# RPS25 (Small ribosomal subunit protein eS25), Oryctolagus cuniculus

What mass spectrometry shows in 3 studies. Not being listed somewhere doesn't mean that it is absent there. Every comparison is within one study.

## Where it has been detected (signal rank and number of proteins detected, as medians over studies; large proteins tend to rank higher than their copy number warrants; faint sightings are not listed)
- liver (Oryctolagus cuniculus with Rabbit haemorrhagic disease virus) | #210 of 1200 (1 study)
- liver | #250 of 1100 (1 study)
- heart left ventricle | #960 of 4300 (1 study)

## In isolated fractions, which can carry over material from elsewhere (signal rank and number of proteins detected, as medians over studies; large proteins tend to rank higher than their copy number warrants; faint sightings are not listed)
- brain, extracellular vesicles | #160 of 1600 (1 study)